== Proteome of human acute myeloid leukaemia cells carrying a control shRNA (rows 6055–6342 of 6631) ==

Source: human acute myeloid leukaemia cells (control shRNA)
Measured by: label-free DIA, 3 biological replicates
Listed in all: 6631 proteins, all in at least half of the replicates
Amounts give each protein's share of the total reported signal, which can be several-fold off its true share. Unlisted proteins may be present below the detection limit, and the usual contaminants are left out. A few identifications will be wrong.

6055. TSC1 | 3.2 ppm
6056. DSTYK | 3.1 ppm
6057. MRS2 | 3.1 ppm
6058. PCGF6 | 3.1 ppm
6059. FBXO46 | 3.1 ppm
6060. HLTF | 3.1 ppm
6061. PXN | 3.1 ppm
6062. CDT1 | 3.1 ppm
6063. IFT172 | 3.1 ppm
6064. FAM135B | 3.1 ppm
6065. MYO18A | 3.1 ppm
6066. TTPAL | 3.1 ppm
6067. FANCD2 | 3.1 ppm
6068. CSGALNACT2 | 3.1 ppm
6069. JUNB | 3.1 ppm
6070. KLHL18 | 3.1 ppm
6071. FBXO6 | 3.1 ppm, found in 2 of 3
6072. SLC25A52/SLC25A51 | 3.1 ppm, found in 2 of 3
6073. ZC3H6 | 3.1 ppm
6074. SCD | 3.1 ppm
6075. EFCAB14 | 3.1 ppm
6076. PPP1R13L | 3.1 ppm, found in 2 of 3
6077. MICAL2 | 3.1 ppm
6078. NAT14 | 3.1 ppm
6079. NLRP1 | 3.1 ppm
6080. HMGCR | 3.1 ppm
6081. SYNE3 | 3.1 ppm
6082. P2RY8 | 3 ppm
6083. CHPF | 3 ppm
6084. TMEM131L | 3 ppm, found in 2 of 3
6085. RAB28 | 3 ppm
6086. IRF5 | 3 ppm
6087. GDAP1 | 3 ppm
6088. SNX14 | 3 ppm
6089. PEX19 | 3 ppm
6090. BAP1 | 3 ppm
6091. CDH6 | 3 ppm
6092. NRM | 3 ppm
6093. TNFRSF1A | 3 ppm
6094. PDE4D | 3 ppm
6095. RBFOX2 | 3 ppm, found in 2 of 3
6096. HMG20B | 3 ppm
6097. ITGA2 | 3 ppm
6098. NSD3 | 3 ppm
6099. ESCO2 | 3 ppm
6100. RPGR | 3 ppm
6101. HABP4 | 3 ppm
6102. TBC1D20 | 3 ppm
6103. POLI | 3 ppm
6104. PPP1R12B | 3 ppm
6105. PAPOLG | 3 ppm
6106. ZNF8 | 2.9 ppm
6107. CMC4 | 2.9 ppm
6108. PLXNA2 | 2.9 ppm
6109. PLXNA1 | 2.9 ppm
6110. ITFG2 | 2.9 ppm
6111. LSP1 | 2.9 ppm, found in 2 of 3
6112. TRAF3IP1 | 2.9 ppm
6113. R3HCC1L | 2.9 ppm
6114. TRIM26 | 2.9 ppm
6115. CMAS | 2.9 ppm
6116. NR1H2/NR1H3 | 2.9 ppm
6117. INAVA | 2.9 ppm
6118. BNIP3 | 2.9 ppm
6119. DMXL1 | 2.9 ppm
6120. HAGHL | 2.9 ppm
6121. METTL8 | 2.9 ppm
6122. TRIM9 | 2.9 ppm
6123. RCAN1 | 2.9 ppm
6124. GTPBP2 | 2.9 ppm
6125. PUS3 | 2.9 ppm
6126. FERMT2 | 2.9 ppm
6127. SMC6 | 2.9 ppm
6128. ADCY9 | 2.9 ppm
6129. CIC | 2.9 ppm
6130. GP1BB | 2.9 ppm
6131. UVSSA | 2.9 ppm
6132. ZNF644 | 2.9 ppm, found in 2 of 3
6133. NOS1AP | 2.9 ppm
6134. SNX33 | 2.9 ppm
6135. FAM193B | 2.9 ppm
6136. CBLB | 2.9 ppm
6137. SGF29 | 2.9 ppm
6138. ZBTB7A | 2.9 ppm
6139. POGLUT2 | 2.9 ppm
6140. SLC22A15 | 2.9 ppm
6141. DENND2D | 2.8 ppm
6142. SLC1A3 | 2.8 ppm
6143. DOT1L | 2.8 ppm
6144. ATG2A | 2.8 ppm
6145. RNF170 | 2.8 ppm
6146. VPS13B | 2.8 ppm
6147. STAG1 | 2.8 ppm
6148. TASP1 | 2.8 ppm
6149. ADPRH | 2.8 ppm
6150. DNAJC15 | 2.8 ppm
6151. MTNAP1 | 2.8 ppm
6152. DPAGT1 | 2.8 ppm, found in 2 of 3
6153. THUMPD2 | 2.8 ppm
6154. NFIC | 2.8 ppm
6155. VPS13D | 2.8 ppm
6156. BRF1 | 2.8 ppm
6157. CENATAC | 2.8 ppm
6158. BRD8 | 2.8 ppm
6159. TECPR2 | 2.8 ppm
6160. IL31RA | 2.8 ppm
6161. ZNF771 | 2.8 ppm, found in 2 of 3
6162. HAL | 2.8 ppm
6163. TRDMT1 | 2.7 ppm
6164. ORC3 | 2.7 ppm
6165. DCUN1D4 | 2.7 ppm
6166. CDC25B | 2.7 ppm
6167. PLCD1 | 2.7 ppm
6168. ITGAV | 2.7 ppm
6169. UBL7 | 2.7 ppm, found in 2 of 3
6170. NATD1 | 2.7 ppm
6171. POLK | 2.7 ppm
6172. ASPHD1 | 2.7 ppm
6173. TCAF1 | 2.7 ppm
6174. UBOX5 | 2.7 ppm
6175. RDH13 | 2.7 ppm
6176. DNAJB4 | 2.7 ppm
6177. PKN3 | 2.7 ppm
6178. RNF10 | 2.7 ppm
6179. CDCA2 | 2.7 ppm
6180. NSD2 | 2.7 ppm
6181. SPRY2 | 2.7 ppm
6182. SP110 | 2.7 ppm
6183. LPIN3 | 2.7 ppm
6184. VEZT | 2.7 ppm
6185. TMC8 | 2.7 ppm
6186. PIGN | 2.6 ppm, found in 2 of 3
6187. PHC3 | 2.6 ppm
6188. KLF16 | 2.6 ppm, found in 2 of 3
6189. SLC25A44 | 2.6 ppm, found in 2 of 3
6190. PTPN14 | 2.6 ppm
6191. DCAF4 | 2.6 ppm
6192. C2CD2L | 2.6 ppm
6193. SNRNP25 | 2.6 ppm
6194. FLT3 | 2.6 ppm
6195. MED25 | 2.6 ppm
6196. EPG5 | 2.6 ppm
6197. CCDC88C | 2.6 ppm
6198. AAR2 | 2.6 ppm
6199. RGS12 | 2.6 ppm
6200. SDCCAG8 | 2.6 ppm
6201. AS3MT | 2.6 ppm
6202. PDE7A | 2.6 ppm
6203. ARHGEF16 | 2.6 ppm
6204. MMAA | 2.6 ppm
6205. SNX29 | 2.6 ppm
6206. METTL25 | 2.6 ppm
6207. CLN6 | 2.6 ppm
6208. HLA-F | 2.6 ppm
6209. MIB1 | 2.6 ppm
6210. SKA1 | 2.6 ppm
6211. TOX4 | 2.6 ppm
6212. ISG20 | 2.6 ppm
6213. ATP1B1 | 2.6 ppm
6214. CTDSPL | 2.6 ppm
6215. TNK2 | 2.6 ppm
6216. STK16 | 2.6 ppm
6217. LPGAT1 | 2.5 ppm
6218. ZNF654 | 2.5 ppm
6219. AP4S1 | 2.5 ppm
6220. PSD3 | 2.5 ppm
6221. VASH1 | 2.5 ppm
6222. FBXL3 | 2.5 ppm
6223. PLEKHF1 | 2.5 ppm
6224. DGKE | 2.5 ppm
6225. ZNF331 | 2.5 ppm
6226. CDIN1 | 2.5 ppm
6227. NUMBL | 2.5 ppm, found in 2 of 3
6228. UGGT2 | 2.5 ppm
6229. SEC14L1 | 2.5 ppm
6230. SEZ6L2 | 2.5 ppm
6231. DTX2 | 2.5 ppm
6232. RAB20 | 2.5 ppm, found in 2 of 3
6233. DMAP1 | 2.5 ppm
6234. NFE2L2 | 2.5 ppm, found in 2 of 3
6235. NEURL4 | 2.5 ppm
6236. TRIM41 | 2.5 ppm
6237. HDAC10 | 2.5 ppm
6238. SCLT1 | 2.5 ppm
6239. VCPKMT | 2.5 ppm
6240. POLM | 2.5 ppm
6241. TAPBPL | 2.4 ppm
6242. B4GALT7 | 2.4 ppm
6243. NEIL2 | 2.4 ppm, found in 2 of 3
6244. CDK14 | 2.4 ppm
6245. BRPF1 | 2.4 ppm
6246. KLHL9 | 2.4 ppm
6247. TBC1D10A | 2.4 ppm
6248. TTC17 | 2.4 ppm
6249. KRIT1 | 2.4 ppm
6250. RIPK2 | 2.4 ppm
6251. VLDLR | 2.4 ppm
6252. FAM241A | 2.4 ppm
6253. ECT2 | 2.4 ppm
6254. CSPP1 | 2.4 ppm
6255. HYCC1 | 2.4 ppm
6256. SCAP | 2.4 ppm
6257. ECM1 | 2.4 ppm
6258. TRRAP | 2.4 ppm
6259. HECTD4 | 2.4 ppm
6260. CDCA8 | 2.4 ppm
6261. PCGF3 | 2.4 ppm, found in 2 of 3
6262. MTFR1 | 2.4 ppm
6263. CD101 | 2.4 ppm
6264. TEP1 | 2.4 ppm
6265. SLC8A1 | 2.4 ppm
6266. POT1 | 2.4 ppm
6267. IGFBP7 | 2.4 ppm
6268. SAPCD2 | 2.4 ppm
6269. DEPTOR | 2.4 ppm
6270. SERPINB2 | 2.4 ppm
6271. ZBTB7B | 2.4 ppm
6272. SMG6 | 2.4 ppm
6273. HJURP | 2.4 ppm
6274. ZNF526 | 2.3 ppm
6275. TIMM8A | 2.3 ppm
6276. ARHGEF17 | 2.3 ppm
6277. DTWD1 | 2.3 ppm
6278. BRD3 | 2.3 ppm
6279. KLHDC2 | 2.3 ppm
6280. SMC5 | 2.3 ppm
6281. AMOTL1 | 2.3 ppm, found in 2 of 3
6282. GRB10 | 2.3 ppm
6283. ATR | 2.3 ppm
6284. PHAF1 | 2.3 ppm, found in 2 of 3
6285. SHPRH | 2.3 ppm
6286. TMEM259 | 2.3 ppm, found in 2 of 3
6287. DCAF15 | 2.3 ppm
6288. UBE3B | 2.3 ppm
6289. LIMK2 | 2.3 ppm
6290. ABCA3 | 2.3 ppm
6291. SIL1 | 2.3 ppm
6292. ELP5 | 2.3 ppm
6293. RGS3 | 2.3 ppm
6294. POLG2 | 2.3 ppm
6295. RGL2 | 2.3 ppm
6296. USP20 | 2.3 ppm
6297. TNFRSF1B | 2.3 ppm
6298. SSH2 | 2.3 ppm, found in 2 of 3
6299. CLCN6 | 2.3 ppm
6300. SIMC1 | 2.3 ppm, found in 2 of 3
6301. BRWD1 | 2.3 ppm, found in 2 of 3
6302. OGFOD2 | 2.3 ppm
6303. FBXO38 | 2.2 ppm
6304. ZC2HC1A | 2.2 ppm
6305. WDR62 | 2.2 ppm
6306. OSBPL7 | 2.2 ppm
6307. PRCC | 2.2 ppm
6308. GNA12 | 2.2 ppm
6309. ST3GAL4 | 2.2 ppm
6310. HACD4 | 2.2 ppm
6311. UBASH3B | 2.2 ppm
6312. IFT56 | 2.2 ppm
6313. ATM | 2.2 ppm
6314. RHPN2 | 2.2 ppm
6315. MON1A | 2.2 ppm
6316. LILRA2 | 2.2 ppm
6317. JAG1 | 2.2 ppm
6318. PHIP | 2.2 ppm
6319. C19orf47 | 2.2 ppm
6320. RILPL1 | 2.2 ppm
6321. DGKQ | 2.2 ppm
6322. ATAD2 | 2.2 ppm
6323. SERGEF | 2.2 ppm
6324. XPA | 2.2 ppm
6325. SPHK2 | 2.2 ppm
6326. TNRC6A | 2.2 ppm
6327. SGTB | 2.1 ppm
6328. ABCA2 | 2.1 ppm
6329. TAOK1 | 2.1 ppm, found in 2 of 3
6330. USP42 | 2.1 ppm
6331. GALNT6 | 2.1 ppm
6332. TMTC3 | 2.1 ppm
6333. DLL1 | 2.1 ppm
6334. LZTR1 | 2.1 ppm
6335. PIK3CA | 2.1 ppm
6336. BACH1 | 2.1 ppm, found in 2 of 3
6337. FBXO5 | 2.1 ppm
6338. SMOX | 2.1 ppm
6339. DNTTIP1 | 2.1 ppm
6340. HDAC5 | 2.1 ppm
6341. IFT46 | 2.1 ppm
6342. CHD8 | 2.1 ppm